# Cell division protein FtsQ (ftsQ) in Escherichia coli

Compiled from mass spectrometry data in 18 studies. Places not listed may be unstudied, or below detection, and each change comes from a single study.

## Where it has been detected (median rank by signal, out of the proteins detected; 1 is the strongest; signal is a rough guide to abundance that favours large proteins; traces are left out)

cultured cells | no. 1400 of 2100 (11 studies, middle half 1000 to 1500)
cultured cells (Escherichia coli with Escherichia virus T7) | no. 1600 of 2700 (1 study)

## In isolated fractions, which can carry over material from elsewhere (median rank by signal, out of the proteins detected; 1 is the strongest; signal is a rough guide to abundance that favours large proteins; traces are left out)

cultured cells, 50S ribosomal subunits | no. 100 of 560 (1 study)
cultured cells, membrane vesicles, gradient fraction 5 | no. 400 of 2000 (1 study)
cultured cells, membrane vesicles, gradient fraction 4 | no. 410 of 2000 (1 study)
cultured cells, membrane vesicles, gradient fraction 6 | no. 430 of 2000 (1 study)
cultured cells, membrane vesicles, gradient fraction 3 | no. 410 of 1600 (1 study)
cultured cells, membranes | no. 520 of 2000 (1 study)
cultured cells, membrane vesicles, gradient fraction 7 | no. 550 of 2000 (1 study)

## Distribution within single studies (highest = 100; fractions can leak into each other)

fractions of cultured cells: membrane vesicles, gradient fraction 4 100, membrane vesicles, gradient fraction 5 92, membrane vesicles, gradient fraction 3 81, membrane vesicles, gradient fraction 6 75, down to membrane vesicles 37

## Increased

lon E240K suppressor vs rnpA49 parent, both at 40 C, in Escherichia coli K-12 MG1655 cultures: 1.3× (n=2)
5x rnpA49 amplification vs rnpA49 parent, both at 40 C, in Escherichia coli K-12 MG1655 cultures: 1.5× (n=2)
recA deletion vs wild type, both treated with ciprofloxacin, in Escherichia coli clinical isolate FI10 cultures in LB medium: 1.6× (n=6)
tsp deletion vs wild type, in Escherichia coli K-12 MG1655 cells in late stationary phase LB culture: 5.5× (n=3)

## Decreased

editing-deficient IleRS vs wild-type IleRS, both with clpB deletion and norvaline added, in Escherichia coli K-12 cells: 1.7× (n=4)
norvaline added vs no addition, editing-deficient IleRS with clpB deletion, in Escherichia coli K-12 cells: 1.6× (n=4)
norvaline added vs no addition, editing-deficient IleRS, in Escherichia coli K-12 cells: 1.5× (n=4)

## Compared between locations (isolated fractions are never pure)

Tris/Triton X-100-soluble fraction vs Tris-soluble fraction, in Escherichia coli K-12 MG1655 cells grown in LB to early stationary phase: quantified only in Triton-soluble (n=3)